== DNA topoisomerase 3-beta-1 (Top3b), Mus musculus [Q9Z321] ==

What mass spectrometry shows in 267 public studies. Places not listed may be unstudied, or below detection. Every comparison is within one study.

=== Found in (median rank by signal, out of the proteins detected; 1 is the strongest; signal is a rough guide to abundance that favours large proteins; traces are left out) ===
- pluripotent stem cells | #530 of 7000 (1 study)
- E0771 cells | #950 of 6000 (1 study)
- RAW264.7 cells (Mus musculus with Streptococcus suis) | #800 of 2800 (1 study)
- blood progenitor cells | #1500 of 8300 (1 study)
- cortical neurons (Mus musculus with West Nile virus) | #1400 of 4800 (1 study)
- anterior presomitic mesoderm | #1700 of 7500 (1 study)
- Hoxb8 progenitor cells | #1400 of 4800 (1 study)
- embryo head | #1700 of 7400 (1 study)
- posterior presomitic mesoderm | #1800 of 7400 (1 study)
- primary neurons | #2000 of 9200 (1 study)
- somites | #1900 of 7500 (1 study)
- GT1-7 cells | #1500 of 4200 (1 study)
- gastruloids | #1600 of 5000 (1 study)
- neural stem cells | #1800 of 6000 (2 studies, 980 to 2600)
- podocytes | #2100 of 7400 (1 study)
- B16-F10 cells | #2100 of 7400 (1 study)
- brain endothelial cells | #2200 of 7200 (1 study)
- mini-oocytes | #2000 of 6000 (1 study)
- diaphragm | #2100 of 6100 (1 study)
- colon (Mus musculus with Citrobacter rodentium) | #1800 of 4700 (1 study)
- cancer-associated fibroblasts | #2100 of 5500 (1 study)
- CGR8 cells | #2200 of 6000 (1 study)
- dorsal root ganglion | #2500 of 7900 (3 studies, 2500 to 3200)
- spinal cord macrophages | #2600 of 8400 (1 study)
- colon epithelium (Mus musculus with Citrobacter rodentium) | #2300 of 6300 (1 study)
- heart left ventricle | #2100 of 5100 (1 study)
- embryo | #2100 of 5400 (2 studies, 2000 to 2200)
- fetal liver HSPCs | #1800 of 3800 (1 study)
- neocortex | #2100 of 5100 (1 study)
- spinal cord stem cell cultures | #2100 of 4900 (1 study)
- spermatogonia | #2500 of 7300 (1 study)
- head | #2300 of 5800 (1 study)
- retinal progenitor cells | #2000 of 4700 (1 study)
- spermatocytes | #2500 of 7000 (1 study)
- cortical cultures (Mus musculus with Human alphaherpesvirus 1) | #2000 of 4100 (1 study)
- paw skin | #2600 of 6900 (2 studies, 2500 to 2600)
- fibroblasts | #2800 of 7900 (1 study)
- lung fibroblasts | #2600 of 7100 (1 study)
- reticulocytes | #1400 of 2000 (1 study)
- right ventricle | #2200 of 5100 (1 study)
- NSC-34 cells | #2500 of 6300 (1 study)
- glomeruli | #3100 of 9700 (1 study)
- left atrium | #2300 of 5500 (1 study)
- activated CD4+ T cells | #2100 of 4600 (2 studies, 1800 to 2500)
- oocytes | #2200 of 4700 (2 studies, 1900 to 2500)
- embryonic stem cells | #2300 of 5100 (22 studies, middle half 2000 to 2600)
- cortical astrocytes | #2600 of 6500 (1 study)
- colon epithelial cells | #2800 of 7300 (2 studies, 2600 to 3000)
- preCFU-E bone marrow progenitors | #2200 of 4400 (1 study)
- full-grown oocytes | #2200 of 4200 (1 study)
- AML cells | #2500 of 5600 (1 study)
- round spermatids | #2600 of 6100 (2 studies, 2000 to 3200)
- preMegE bone marrow progenitors | #2200 of 4200 (1 study)
- cortical cultures | #2200 of 4200 (1 study)
- MIN6 cells | #3200 of 8300 (1 study)
- Hoxb8-derived neutrophils | #2200 of 3900 (1 study)
- γδT17 cells | #2800 of 6100 (1 study)
- hepatocytes | #3100 of 7700 (2 studies)
- CD8+ T cells | #3000 of 6800 (9 studies, middle half 2300 to 3400)
- cytotoxic T cells | #3000 of 6700 (4 studies, 2000 to 3600)
- neuroblastoma tumor | #3300 of 8200 (2 studies, 3100 to 3600)
- subcutaneous adipose tissue | #3400 of 8700 (1 study)
- activated B cells | #3200 of 7800 (2 studies, 2900 to 3600)
- brown adipose tissue | #2500 of 4700 (4 studies, 1700 to 3200)
- thoracic aorta | #3300 of 7900 (1 study)
- B cells | #3100 of 6800 (2 studies, 1900 to 4200)
- T cells | #3100 of 6800 (2 studies, 2500 to 3700)
- RAW264.7 cells | #3000 of 6200 (1 study)
- muscle stem cells | #3100 of 6900 (1 study)
- visceral adipose tissue | #3600 of 8700 (1 study)
- cardiomyocytes | #2900 of 5800 (2 studies, 2800 to 3100)
- Th2 cells | #3300 of 7200 (2 studies, 3300 to 3400)
- embryonic cerebral cortex | #3100 of 6200 (2 studies, 3000 to 3200)
- bone marrow pro/pre-B cells | #2600 of 4200 (1 study)
- forebrain | #3500 of 7600 (1 study)
- naive CD4+ T cells | #2700 of 4500 (1 study)
- MII oocytes | #2900 of 5200 (2 studies, 2400 to 3500)
- N9 microglia | #3200 of 6300 (1 study)
- hematopoietic progenitor cells | #3300 of 6600 (1 study)
- immortalized bone marrow-derived macrophages | #3300 of 6300 (1 study)
- mIMCD-3 cells | #2900 of 5100 (2 studies)
- right atrium | #3100 of 5500 (2 studies, 2400 to 3700)
- BMA3.1A7 cells | #3100 of 5500 (1 study)
- Th17 cells | #3200 of 6000 (1 study)
- thymus | #3700 of 7800 (3 studies, 2300 to 5400)
- kidney glomerulus | #3900 of 8800 (1 study)
- lung tumor | #2800 of 4400 (1 study)
- late 1-cell embryo | #3000 of 5200 (2 studies, 2500 to 3600)
- cortical neurons | #3200 of 5800 (6 studies, 1300 to 4500)
- liver sinusoidal endothelial cells | #3400 of 6500 (1 study)
- Hepa 1-6 cells | #3800 of 7800 (1 study)
- B16 cells | #3200 of 5600 (1 study)
- bone marrow monocytes | #2700 of 4100 (1 study)
- pancreatic cancer organoids | #3100 of 5100 (1 study)
- BV-2 cells | #3700 of 7100 (2 studies, 3100 to 4200)
- brain | #3600 of 6900 (8 studies, middle half 3000 to 4000)
- heart | #3400 of 6000 (5 studies, 1900 to 3900)
- kidney | #3500 of 6600 (12 studies, middle half 2600 to 4100)
- kidney tubules | #3500 of 6600 (1 study)
- LLC cells | #3200 of 5500 (1 study)
- colon | #4000 of 8200 (4 studies, 2400 to 4800)
- lymph node T cells | #3700 of 7000 (1 study)
- bone marrow inflammatory monocytes | #3600 of 6700 (1 study)
- immortalized macrophages | #3100 of 4900 (1 study)
- Ba/F3 cells | #3300 of 5300 (2 studies, 2900 to 3600)
- liver | #3700 of 6600 (24 studies, middle half 2800 to 4400)
- soleus muscle | #3200 of 5100 (2 studies, 3000 to 3400)
- proximal colon | #3500 of 5900 (1 study)
- distal colon | #3500 of 6000 (1 study)
- ovary | #3800 of 6900 (2 studies, 3300 to 4200)
- cerebral cortex | #3800 of 6800 (4 studies, 1700 to 4800)
- pancreatic epithelial cells | #3400 of 5400 (1 study)
- testis | #3900 of 7200 (5 studies, 3000 to 4300)
- thalamus | #4300 of 8800 (1 study)
- naive CD8+ T cells | #3200 of 4700 (2 studies, 2800 to 3600)
- spleen | #4100 of 7800 (8 studies, middle half 3800 to 5100)
- CD4+ T cells | #4000 of 7100 (6 studies, 3000 to 4400)
- IMG microglial cells | #4100 of 7700 (2 studies, 3300 to 5000)
- embryonic fibroblasts | #3900 of 6900 (12 studies, middle half 3600 to 4200)
- sciatic nerve | #4000 of 7000 (3 studies, 3800 to 4200)
- pancreatic cancer cells | #4000 of 7100 (1 study)
- retina | #4100 of 7300 (1 study)
- hippocampus | #4200 of 7200 (4 studies, 4000 to 4400)
- forearm bone | #3900 of 6400 (1 study)
- lung | #4100 of 7000 (9 studies, middle half 4000 to 4800)
- bone marrow | #4300 of 7600 (2 studies, 3200 to 5400)
- MutuDC cells | #4000 of 6400 (1 study)
- jejunum | #4400 of 7600 (2 studies, 3700 to 5100)
- cultured microglia | #4200 of 7000 (1 study)
- femur | #4000 of 6200 (1 study)
- pancreas | #4400 of 7400 (2 studies, 3900 to 4900)
- C2C12 cells | #4300 of 7200 (1 study)
- bEnd.3 cells | #3900 of 5600 (1 study)
- tenocytes | #4100 of 6200 (1 study)
- intestinal epithelial cells | #4400 of 7300 (1 study)
- ileum | #4100 of 6100 (1 study)
- large intestine | #4500 of 7300 (1 study)
- microglia | #4500 of 7400 (3 studies, 2700 to 6700)
- cerebellum | #4100 of 6000 (3 studies, 3900 to 4700)
- adipose tissue | #4200 of 6500 (1 study)
- cardiac outflow tract | #4200 of 6200 (1 study)
- J774A.1 cells | #4100 of 5900 (1 study)
- stomach | #4700 of 7700 (3 studies, 4500 to 5300)
- hepatoma cells | #5000 of 8600 (1 study)
- NIH-3T3 cells | #4400 of 6800 (2 studies, 4200 to 4600)
- ML-1 cells | #4600 of 7100 (1 study)
- Neuro-2a cells | #4700 of 7200 (2 studies, 4600 to 4700)
- bone marrow-derived macrophages | #4900 of 8000 (2 studies, 4800 to 5000)
- hippocampal neurons | #5000 of 8000 (1 study)
- small intestine | #4600 of 6900 (1 study)
- spinal cord | #4700 of 6900 (1 study)
- pancreatic islets | #5700 of 8500 (2 studies, 5600 to 5800)

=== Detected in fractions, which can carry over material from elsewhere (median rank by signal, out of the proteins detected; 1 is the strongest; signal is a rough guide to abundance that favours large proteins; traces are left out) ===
- pluripotent stem cells, chromatin | #740 of 5600 (1 study)
- inferior colliculus, synaptosome-enriched P2 fraction | #1200 of 4700 (1 study)
- bone marrow, cytoplasm | #2000 of 8000 (1 study)
- cerebral cortex, cytosol | #2400 of 8200 (1 study)

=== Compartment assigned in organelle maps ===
- 60s ribosomal subunit | E14TG2a cells
- 60S ribosome | E14TG2a cells

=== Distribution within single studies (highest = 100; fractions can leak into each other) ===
- dorsal root ganglion 100, paw skin 91, sciatic nerve 45, dorsal spinal cord 27

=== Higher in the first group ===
- primary B cells from mouse lymph nodes, activated in culture; LPS + IL-4 stimulation vs naive: 2.2× (n=3)
- primary B cells from mouse lymph nodes; activated vs naive: 1.8× (n=3)
- CD19+ B cells sorted from lymph nodes of adult C57BL/6 mice; LPS and IL-4 (24 h) vs naive: 1.6× (n=3)
- B cells purified from lymph nodes of adult C57BL/6 mice; anti-CD40 + IL-4 (40 h) vs naive: 1.6× (n=3)
- B cells purified from lymph nodes of adult C57BL/6 mice; anti-IgM (40 h) vs naive: 1.7× (n=3)
- B cells purified from lymph nodes of adult C57BL/6 mice; anti-IgM + anti-CD40 (40 h) vs naive: 1.8× (n=3)
- B cells purified from lymph nodes of adult C57BL/6 mice; anti-IgM + anti-CD40 + IL-4 (40 h) vs naive: 1.7× (n=3)
- B cells purified from lymph nodes of adult C57BL/6 mice; anti-IgM + IL-4 (40 h) vs naive: 1.9× (n=3)
- immortalized mouse embryonic fibroblasts; Clpp knockout plus Lonp1 knockdown vs control: 1.9× (n=3)
- immortalized mouse macrophages (wild type); LPS (6 h) vs untreated: 1.6× (n=3)
- distant normal liver tissue of mice with hepatocellular carcinoma; HCC recurrence vs no recurrence: 1.6× (n=7)
- oocyte-like cells (mini-oocytes) induced in culture from mouse embryonic stem cells vs fully grown oocytes collected from ovaries of mice; 4F mini-oocytes (day 21) vs in vivo fully grown oocytes: 1.5× (n=3)
- sorted blood reticulocytes of mice; Ube2h conditional knockout vs wild type: 1.5× (n=3)
- sorted blood reticulocytes of mice; Ube2h conditional knockout (Vav1-Cre) vs wild type: 1.8× (n=3)
- sorted blood reticulocytes of mice; Maea conditional knockout (Vav1-Cre) vs wild type: 1.9× (n=2)

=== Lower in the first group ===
- decellularized extracellular matrix of colon from mice; DSS colitis day 80 vs healthy: 2.1× (n=5)
- mouse embryonic stem cell-derived gastruloids; 48 h vs 0 h: 1.5× (n=3)
- mouse embryonic stem cell-derived gastruloids; 96 h vs 0 h: 1.6× (n=3)
- mouse embryonic stem cell-derived gastruloids; 72 h vs 0 h: 1.6× (n=3)
- kidney of adult male C57Bl6 mice; 30% caloric restriction vs ad libitum feeding, both with vehicle: quantified only in ad libitum (n=5)
- cytoplasmic fraction of livers from 3-month-old C57BL/6 mice; hepatocyte-specific Atg7 knockout vs control: 1.5×
- mouse embryonic fibroblast (MEF) cells; osmotic stress (sucrose 450 mosm/L, 24 h) vs control medium, both mock transfected: 1.7× (n=5)

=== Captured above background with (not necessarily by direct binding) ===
- alpha-TC1.6 mouse pancreatic alpha cells; SMNDC1 pull-down vs control pull-down: quantified only in SMNDC1 IP (n=2)
- beta-TC3 mouse pancreatic beta cells; SMNDC1 pull-down vs control pull-down: quantified only in SMNDC1 IP (n=2)
- brain tissue of wild-type and R6/2 Huntington's disease model mice, co-immunoprecipitation; anti-RBM5 rabbit antibody pull-down vs no-antibody control, wild type: quantified only in WT RBM5 rabbit Ab (n=4)
- streptavidin pull-downs of biotinylated proteins from cultured mouse embryonic cortical neurons; Myc-BirA*-TRIM9 deltaRING pull-down vs Myc-BirA* alone: 2.2× (n=2)
- streptavidin pull-downs of biotinylated proteins from cultured mouse embryonic cortical neurons; Myc-BirA*-TRIM67 deltaRING pull-down vs Myc-BirA* alone: 2.3× (n=2)
- anti-FLAG pull-downs from Eif4a2-knockout mouse embryonic stem cells; FLAG-Eif4a2 isoform 1 pull-down vs empty FLAG vector: quantified only in Eif4a2 iso1 (n=3)
- anti-FLAG pull-downs from Eif4a2-knockout mouse embryonic stem cells; FLAG-Eif4a2 PTC pull-down vs empty FLAG vector: quantified only in Eif4a2 PTC (n=3)
- co-immunoprecipitations from mouse N2A cells expressing HA-tagged human SFPQ variants or empty vector; wild-type SFPQ pull-down vs empty vector: 2.5× (n=4)
- co-immunoprecipitations from mouse N2A cells expressing HA-tagged human SFPQ variants or empty vector; altSFPQ pull-down vs empty vector: 2.8× (n=4)
- co-immunoprecipitations from mouse N2A cells expressing HA-tagged human SFPQ variants or empty vector; NLS-truncated SFPQ pull-down vs empty vector: 2.6× (n=4)

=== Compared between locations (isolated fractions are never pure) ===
- Mus musculus; dorsal spinal cord vs dorsal root ganglia: 3.6× lower (n=6)
- Mus musculus; liver vs brain: 1.3× higher (n=2)
- mouse neural stem cells; nucleus vs whole cell input: 1.8× higher (n=4)